Staphylococcus aureus SAOUHSC_00963 Lipoate--protein ligase [Q2FZN7]

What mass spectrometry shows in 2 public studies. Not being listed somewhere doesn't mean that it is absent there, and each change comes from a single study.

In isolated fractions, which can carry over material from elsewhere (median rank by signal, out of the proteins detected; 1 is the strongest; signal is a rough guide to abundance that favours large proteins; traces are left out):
• cultured cells, cell surface	rank 200 of 750 (1 study)

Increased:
• Staphylococcus aureus NCTC 8325 cultures in exponential growth phase | 3.13 µM I16 vs DMSO, exponential phase | 1.9x (n=3)
• Staphylococcus aureus NCTC 8325 cultures in stationary growth phase | 3.13 µM I16 vs DMSO, stationary phase | 2x (n=3)